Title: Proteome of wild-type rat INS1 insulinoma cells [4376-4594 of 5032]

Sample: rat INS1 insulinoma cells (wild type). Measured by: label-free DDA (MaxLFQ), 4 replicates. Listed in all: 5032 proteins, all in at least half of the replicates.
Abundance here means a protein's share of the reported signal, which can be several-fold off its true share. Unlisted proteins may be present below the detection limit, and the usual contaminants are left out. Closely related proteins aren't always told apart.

Zinc transporter ZIP6 (Slc39a6) [Q4V887]: 4.7 ppm; Hepatocyte nuclear factor 1-alpha (Hnf1a) [P15257]: 4.7 ppm; Phosphatidylinositol 3-kinase catalytic subunit type 3 (Pik3c3) [O88763]: 4.7 ppm; Fas apoptotic inhibitory molecule 1 (Faim) [Q8R5H8]: 4.7 ppm; Pre-mRNA cleavage complex 2 protein Pcf11 (Pcf11) [D3ZY40]: 4.7 ppm; Similar to chromosome 2 open reading frame 76 (C13h2orf76) [M0R9J6]: 4.7 ppm; Naa38 [G3V785]: 4.7 ppm; Dysbindin (Dtnbp1) [Q5M834]: 4.7 ppm; Shroom family member 3 (Shroom3) [F1LP26]: 4.7 ppm; Cstf2t [M0R6B9]: 4.6 ppm; Pre-mRNA-splicing factor 18 (Prpf18) [Q9JKB8]: 4.6 ppm; Oxaloacetate tautomerase Fahd2a, mitochondrial (Fahd2a) [B2RYW9]: 4.6 ppm; Acyl-coenzyme A thioesterase MBLAC2 (Mblac2) [D4A249]: 4.6 ppm; Phosphatidylinositol 4-phosphate 3-kinase C2 domain-containing subunit alpha (Pik3c2a) [D3ZTF6]: 4.6 ppm; SAS-6 centriolar assembly protein (Sass6) [D3ZVI7]: 4.6 ppm; Phosphopantothenate--cysteine ligase (Ppcs) [D4A6X7]: 4.6 ppm; Tyrosyl-DNA phosphodiesterase 2 (Tdp2) [Q3T1H5]: 4.6 ppm; Transmembrane protein 214 (Tmem214) [A1L1L2]: 4.6 ppm; E3 ubiquitin-protein ligase RNF13 (Rnf13) [Q66HG0]: 4.6 ppm; Pcyox1l protein (Pcyox1l) [B5DEI0]: 4.6 ppm.
UPF0688 protein C1orf174 homolog (RGD1304567) [Q5M951]: 4.6 ppm; Integrator complex subunit 5 (Ints5) [D3ZTW1]: 4.6 ppm; ubiquitinyl hydrolase 1 (Otub2) [D3ZAR8]: 4.6 ppm; Testis expressed 2 (Tex2) [G3V9L1]: 4.6 ppm; Protein S100-A1 (S100a1) [P35467]: 4.6 ppm; Ubiquitin carboxyl-terminal hydrolase 4 (Usp4) [B2GUZ1]: 4.6 ppm; NADH dehydrogenase [ubiquinone] 1 beta subcomplex subunit 1 (Ndufb1) [P0DN35]: 4.6 ppm; NGFI-A-binding protein 1 (Nab1) [Q62722]: 4.5 ppm; BH3-interacting domain death agonist (Bid) [Q9JLT6]: 4.5 ppm; Thumpd3 [D3ZSV7]: 4.5 ppm; Hook3 [Q7TQ77]: 4.5 ppm; RNA-binding protein 5 (Rbm5) [B2GV05]: 4.5 ppm; Aven [D3Z853]: 4.5 ppm; Pleckstrin homology domain interacting protein (Phip) [F1M3B3]: 4.5 ppm; Rho guanine nucleotide exchange factor 12 (Arhgef12) [D3ZYR0]: 4.5 ppm; Zinc finger protein 800 (Zfp800) [D3ZPQ4]: 4.5 ppm; protein-serine/threonine phosphatase (Ssh2) [F1M4Q5]: 4.5 ppm; Protein NDRG4 (Ndrg4) [Q9Z2L9]: 4.5 ppm; ERCC excision repair 1, endonuclease non-catalytic subunit (Ercc1) [D3ZAQ9]: 4.5 ppm; Calbindin (Calb1) [P07171]: 4.5 ppm.
Ribosomal protein S6 kinase beta-1 (Rps6kb1) [P67999]: 4.5 ppm; Proton-coupled zinc antiporter SLC30A8 (Slc30a8) [P0CE46]: 4.5 ppm; PHD finger protein 6 (Phf6) [M0R464]: 4.5 ppm; Abscission/NoCut checkpoint regulator (Zfyve19) [Q499R6]: 4.4 ppm; Trafficking protein particle complex subunit 12 (Trappc12) [D3ZE49]: 4.4 ppm; Splicing factor, arginine/serine-rich 19 (Scaf1) [Q63624]: 4.4 ppm; Decapping and exoribonuclease protein (Dxo) [Q6MG77]: 4.4 ppm; Serine/threonine-protein kinase BRSK2 (Brsk2) [D3ZML2]: 4.4 ppm; Damage-control phosphatase ARMT1 (Armt1) [Q6AYT5]: 4.4 ppm; Alkbh8 [D3ZK29]: 4.4 ppm; HAUS augmin-like complex subunit 8 (Haus8) [Q5BK57]: 4.4 ppm; DIS3-like exonuclease 2 (Dis3l2) [D3ZIL9]: 4.4 ppm; Pre-mRNA-splicing factor CWC22 homolog (Cwc22) [F1LY38]: 4.4 ppm; DNA-directed RNA polymerase III subunit RPC3 (Polr3c) [Q5XIL3]: 4.4 ppm; Pcdhb3 [G3V8P1]: 4.4 ppm; Endog [Q3V5X8]: 4.4 ppm; Sulfate transporter (Slc26a2) [O70531]: 4.4 ppm; Usf1 [O35410]: 4.4 ppm; Protein fem-1 homolog A (Fem1a) [Q4V890]: 4.4 ppm; Gamma-adducin (Add3) [Q62847]: 4.4 ppm.
Neuralized-like protein 4 (Neurl4) [D4A198]: 4.4 ppm; Beta-galactosidase (Glb1l2) [D3ZHQ5]: 4.3 ppm; BET1 homolog (Bet1) [Q62896]: 4.3 ppm; Microspherule protein 1 (Mcrs1) [G3V9E0]: 4.3 ppm; alpha-1,2-Mannosidase (Edem3) [D4AB70]: 4.3 ppm; Zinc finger protein 280C (Zfp280c) [D3ZZ25]: 4.3 ppm; Constitutive coactivator of peroxisome proliferator-activated receptor gamma (Fam120b) [A0A0G2K8J8]: 4.3 ppm; COMM domain-containing protein 5 (Commd5) [Q9ERR2]: 4.3 ppm; Protein wntless homolog (Wls) [Q6P689]: 4.3 ppm; Tripartite motif-containing 43A (Trim43a) [D3ZLN6]: 4.3 ppm; Med18 [M0R976]: 4.3 ppm; 3-beta-hydroxysteroid-Delta(8),Delta(7)-isomerase (Ebp) [Q9JJ46]: 4.3 ppm; Protein GPR107 (Gpr107) [D3ZWZ9]: 4.3 ppm; ER membrane protein complex subunit 6 (Emc6) [D4ABX9]: 4.3 ppm; Mitochondrial import inner membrane translocase subunit Tim17-A (Timm17a) [O35092]: 4.3 ppm; Ribonuclease P protein subunit p29 (Pop4) [Q5M882]: 4.3 ppm; TBC1 domain family, member 8 (Tbc1d8) [F1LWZ7]: 4.2 ppm; A-kinase anchor protein 7 isoforms delta and gamma (Akap7) [Q6JP77]: 4.2 ppm; Beta-2-syntrophin (Sntb2) [D3ZMX6]: 4.2 ppm; Lysosomal phospholipase A and acyltransferase (Pla2g15) [Q675A5]: 4.2 ppm.
RNA ligase 1 (Q6AXM9): 4.2 ppm; Serine/threonine-protein phosphatase 2B catalytic subunit beta isoform (Ppp3cb) [P20651]: 4.2 ppm; Gem-interacting protein (Gmip) [D3ZA46]: 4.2 ppm; PAB-dependent poly(A)-specific ribonuclease subunit PAN3 (Pan3) [D4ADM2]: 4.2 ppm; Rho GTPase-activating protein 12 (Arhgap12) [A0A0G2K1Z2]: 4.2 ppm; non-specific serine/threonine protein kinase (Lats1) [F1M2K4]: 4.2 ppm; Lage3 [D3ZPW6]: 4.2 ppm; Bromodomain and PHD finger containing, 1 (Brpf1) [D4A411]: 4.2 ppm; Protein spinster homolog 1 (Spns1) [Q2YDU8]: 4.2 ppm; AP-3 complex subunit mu-2 (Ap3m2) [P53678]: 4.2 ppm; Squalene synthase (Fdft1) [Q02769]: 4.2 ppm; Gamma-tubulin complex component (Tubgcp4) [D3ZVR0]: 4.2 ppm; Calcium/calmodulin-dependent protein kinase kinase 1 (Camkk1) [P97756]: 4.2 ppm; Spectrin alpha chain, erythrocytic 1 (Spta1) [Q6XDA1]: 4.1 ppm; Transcription factor MafG (Mafg) [Q76MX4]: 4.1 ppm; SPRY domain-containing protein 7 (Spryd7) [Q5M7T2]: 4.1 ppm; Zinc finger protein 358 (Zfp358) [D3ZRG3]: 4.1 ppm; HEAT repeat-containing protein 6 (Heatr6) [A1EC95]: 4.1 ppm; Zcchc17 [D3ZCQ7]: 4.1 ppm; Ring finger protein 216 (Rnf216) [D3ZU60]: 4.1 ppm.
Alpha-1,6-mannosylglycoprotein 6-beta-N-acetylglucosaminyltransferase A (Mgat5) [Q08834]: 4.1 ppm; N-acylneuraminate-9-phosphatase (Nanp) [Q5M969]: 4.1 ppm; NEDD4 family-interacting protein 1 (Ndfip1) [Q5U2S1]: 4.1 ppm; LETM1 domain containing 1 (Letmd1) [G3V996]: 4.1 ppm; Transcription initiation factor TFIID subunit 9B (Taf9b/Taf9) [Q62880]: 4.1 ppm; Nuclear receptor-binding protein (Nrbp1) [Q3SWT7]: 4.1 ppm; Probable RNA polymerase II nuclear localization protein SLC7A6OS (Slc7a6os) [G3V8N8]: 4.1 ppm; ATPase family AAA domain-containing protein 5 (Atad5) [D4A058]: 4.1 ppm; Leucine-rich repeat-containing protein 57 (Lrrc57) [Q5FVI3]: 4.1 ppm; Signal transducer and activator of transcription (Stat6) [Q1KQ07]: 4.1 ppm; Methionine synthase (Mtr) [Q9Z2Q4]: 4.1 ppm; Mitogen-activated protein kinase kinase kinase kinase (Map4k2) [D3ZXB1]: 4 ppm; EKC/KEOPS complex subunit Tprkb (Tprkb) [Q5PQR8]: 4 ppm; Gem-associated protein 6 (Gemin6) [G3V972]: 4 ppm; Pseudouridylate synthase 1 homolog (Pus1) [Q4KM92]: 4 ppm; Ubiquitin carboxyl-terminal hydrolase BAP1 (Bap1) [D3ZHS6]: 4 ppm; Geminin, DNA replication inhibitor (Gmnn) [D3ZWJ0]: 4 ppm; Nuclear transcription factor Y subunit beta (Nfyb) [P63140]: 4 ppm; Trafficking protein particle complex subunit 10 (Trappc10) [F1MAQ4]: 4 ppm; Ran-binding protein 6 (Ranbp6) [D4A634]: 4 ppm.
Adenylate cyclase type 9 (Adcy9) [M0R5U4]: 4 ppm; Disks large homolog 4 (Dlg4) [P31016]: 4 ppm; Protein phosphatase 1 regulatory subunit (Ppp1r12b) [D3ZIC4]: 4 ppm; Mitogen-activated protein kinase 12 (Mapk12) [Q63538]: 4 ppm; Jouberin (Ahi1) [Q6DTM3]: 4 ppm; BRCA1 interacting helicase 1 (Ints2) [A0A096MJ28]: 4 ppm; Bag2 [F1LQH9]: 4 ppm; Sp110 nuclear body protein (Sp110) [Q3KRF1]: 4 ppm; Regucalcin (Rgn) [Q03336]: 4 ppm; Zinc finger, ZZ-type containing 3 (Zzz3) [M0R9X4]: 4 ppm; Transcription elongation factor SPT4 (Supt4h1) [B5DEM7]: 4 ppm; F-box protein 28 (Fbxo28) [B2RZ28]: 4 ppm; Ras GTPase-activating protein 1 (Rasa1) [P50904]: 4 ppm; UBX domain protein 6 (Ubxn6) [A0A0G2K012]: 4 ppm; Diras2 [D3ZHX3]: 3.9 ppm; Protein kinase C delta type (Prkcd) [P09215]: 3.9 ppm; MMR_HSR1 domain containing protein RGD1359460 (Noa1) [Q5XHZ7]: 3.9 ppm; Mediator of RNA polymerase II transcription subunit 19 (Med19) [D3ZAP1]: 3.9 ppm; RALY RNA binding protein-like (Ralyl) [F7F855]: 3.9 ppm; BTB/POZ domain-containing protein KCTD5 (Kctd5) [B5DEL1]: 3.9 ppm.
SH3 domain-binding glutamic acid-rich-like protein (Sh3bgrl) [B5DFD8]: 3.9 ppm; Transcription factor (Tfdp1) [A0A0G2JXN0]: 3.9 ppm; Cohesin subunit SA (Stag1) [A0A0G2K9G6]: 3.9 ppm; YY1 associated factor 2 (Yaf2) [D3ZII7]: 3.9 ppm; RCC1-like G exchanging factor-like protein (Rcc1l) [D4AE90]: 3.9 ppm; G-2 and S-phase expressed 1 (Gtse1) [D3ZPA8]: 3.9 ppm; Desmocollin 2 (Dsc2) [A0A0G2K3I3]: 3.9 ppm; COMM domain containing 2 (Commd2) [D3ZLN7]: 3.9 ppm; Cog8 [B5DF86]: 3.9 ppm; Serine palmitoyltransferase 2 (Sptlc2) [Q3B7D2]: 3.9 ppm; Nsl1 [F1M3N2]: 3.9 ppm; non-specific serine/threonine protein kinase (Nek9) [A0A0G2K8N9]: 3.9 ppm; NAD-dependent protein deacetylase sirtuin-1 (Sirt1) [A0A0G2JZ79]: 3.9 ppm; Golgi-associated, olfactory signaling regulator (Gfy) [M0RCZ2]: 3.9 ppm; Synaptogyrin-1 (Syngr1) [Q62876]: 3.9 ppm; Bridge-like lipid transfer protein family member 3B (Bltp3b) [M0R8V0]: 3.9 ppm; Immunoglobulin-binding protein 1 (Igbp1) [O08836]: 3.8 ppm; RAD51 associated protein 1 (Rad51ap1) [A1A5P3]: 3.8 ppm; TRAF-type zinc finger domain-containing protein 1 (Trafd1) [Q99MM4]: 3.8 ppm; C-Maf-inducing protein (Cmip) [F1M8D3]: 3.8 ppm.
Protein arginine methyltransferase NDUFAF7, mitochondrial (Ndufaf7) [Q5XI79]: 3.8 ppm; Peptide-N(4)-(N-acetyl-beta-glucosaminyl)asparagine amidase (Ngly1) [Q5XI55]: 3.8 ppm; Protein argonaute (Ago1) [D4AC38]: 3.8 ppm; Copper-transporting ATPase 1 (Atp7a) [P70705]: 3.8 ppm; ADP-ribosylation factor-like protein 2 (Arl2) [O08697]: 3.8 ppm; cGMP-dependent protein kinase 2 (Prkg2) [Q64595]: 3.8 ppm; ATP-dependent RNA helicase (Ddx55) [D3ZX56]: 3.8 ppm; Endonuclease domain containing 1 (Endod1) [D3ZIP8]: 3.8 ppm; Nat9 [B0BN73]: 3.8 ppm; Sodium-dependent phosphate transporter 2 (Slc20a2) [Q63488]: 3.8 ppm; Par-6 family cell polarity regulator beta (Pard6b) [D4A2F2]: 3.8 ppm; Fam134c protein (Retreg3) [B2GV94]: 3.8 ppm; Tudor domain-containing protein 3 (Tdrd3) [Q66HC1]: 3.7 ppm; Myocardin related transcription factor A (Mrtfa) [F1LVR8]: 3.7 ppm; Germinal-center associated nuclear protein (Mcm3ap) [A0A0G2JV99]: 3.7 ppm; F-box DNA helicase 1 (Fbh1) [F1M298]: 3.7 ppm; NOP9 nucleolar protein (Nop9) [D3ZKI9]: 3.7 ppm; Katanin p80 WD40 repeat-containing subunit B1 (Katnb1) [Q4VFZ4]: 3.7 ppm; Calcium uniporter regulatory subunit MCUb (Mcub) [F1LUQ0]: 3.7 ppm; MRG domain binding protein (Mrgbp) [G3V751]: 3.7 ppm.
Conserved oligomeric Golgi complex subunit 2 (Cog2) [D3ZT01]: 3.7 ppm; Peroxisomal membrane protein PEX13 (Pex13) [D4A2Y9]: 3.7 ppm; Nuclear factor interleukin-3-regulated protein (Nfil3) [Q6IMZ0]: 3.7 ppm; Small kinetochore-associated protein (Knstrn) [Q6AXN6]: 3.7 ppm; Bag3 [Q5U2U8]: 3.7 ppm; Condensin-2 complex subunit D3 (Ncapd3) [A0A140UHX3]: 3.6 ppm; RALBP1 associated Eps domain containing 2 (Reps2) [A0A0G2K1L4]: 3.6 ppm; COMM domain containing 8 (Commd8) [B0K015]: 3.6 ppm; Catechol-O-methyltransferase domain containing 1 (Comtd1) [D3ZM21]: 3.6 ppm; Kdm2a [D3ZTJ7]: 3.6 ppm; Upstream binding protein 1 (Ubp1) [D4A030]: 3.6 ppm; Ethanolamine-phosphate cytidylyltransferase (Pcyt2) [O88637]: 3.6 ppm; Chloride channel protein (Clcn6) [D4A3H5]: 3.6 ppm; Glucose-6-phosphatase 3 (G6pc3) [Q6AZ83]: 3.6 ppm; Protein cordon-bleu (Cobl) [D3ZUI5]: 3.6 ppm; EMAP like 6 (Eml6) [D3ZQR6]: 3.6 ppm; Thymidine kinase 2, mitochondrial (Tk2) [D3ZGQ2]: 3.6 ppm; Cdca5 [M0R5F5]: 3.6 ppm; Mitoguardin 2 (Miga2) [D3Z899]: 3.6 ppm; BAI1-associated protein 3 (Baiap3) [F1LVS1]: 3.6 ppm.
Serine/threonine-protein kinase LMTK2 (Lmtk2) [D3ZBH5]: 3.6 ppm; Prolactin receptor (Prlr) [P05710]: 3.6 ppm; Atypical kinase COQ8B, mitochondrial (Coq8b) [Q6AY19]: 3.6 ppm; Pyridoxine-5'-phosphate oxidase (Pnpo) [O88794]: 3.6 ppm; Rho guanine nucleotide exchange factor 10 (Arhgef10) [M0R3X3]: 3.6 ppm; UPF0598 protein C8orf82 homolog (Q642A4): 3.6 ppm; Mitochondrial poly(A) polymerase (Mtpap) [D3ZPN5]: 3.6 ppm; Ubiquitin carboxyl-terminal hydrolase 16 (Usp16) [Q2KJ09]: 3.5 ppm; A0A0G2K4D5: 3.5 ppm; Nonsense-mediated mRNA decay factor (Smg5) [E9PU03]: 3.5 ppm; Zinc finger protein 516 (Zfp516) [A0A0G2K242]: 3.5 ppm; Cyclin-dependent kinase 13 (Cdk13) [F1M1X9]: 3.5 ppm; H(+)/Cl(-) exchange transporter 3 (Clcn3) [P51792]: 3.5 ppm; PHD finger protein 21A (Phf21a) [F1M6K4]: 3.5 ppm; Acyl-CoA dehydrogenase family, member 8 (Acad8) [M0RDK9]: 3.5 ppm; P2X purinoceptor 4 (P2rx4) [P51577]: 3.5 ppm; Hsp70-binding protein 1 (Hspbp1) [Q6IMX7]: 3.5 ppm; Ubiquitin-like modifier-activating enzyme ATG7 (Atg7) [Q641Y5]: 3.5 ppm; Phytanoyl-CoA dioxygenase, peroxisomal (Phyh) [P57093]: 3.5 ppm.